== Pseudomonas putida PP_3927, Methyltransferase type 12 [Q88FZ9] ==

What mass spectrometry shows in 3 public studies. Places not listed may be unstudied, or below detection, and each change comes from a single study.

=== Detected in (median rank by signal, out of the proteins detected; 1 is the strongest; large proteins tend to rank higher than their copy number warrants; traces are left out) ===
- cultured cells; no. 2100 of 3200 (2 studies, 1600 to 2600)

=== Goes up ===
- Pseudomonas putida KT2440 cells in early exponential growth | 30 mM NaF vs no NaF in PP_3125 deletion | 3.4× (n=3)
- Pseudomonas putida KT2440 cells in early exponential growth | 0.2 mM NaF vs no NaF in crcB deletion | 2.4× (n=3)